## A0A480VNC1 – B-cell receptor-associated protein in Sus scrofa

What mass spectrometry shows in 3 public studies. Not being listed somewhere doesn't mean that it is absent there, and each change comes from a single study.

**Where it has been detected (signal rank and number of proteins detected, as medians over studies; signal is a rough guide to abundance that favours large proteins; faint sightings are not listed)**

* pituitary gland; #720 of 6400 (1 study)
* small intestine submucosa; #750 of 1300 (1 study)
* heart; #920 of 1400 (1 study)
* vocal fold; #1000 of 1600 (1 study)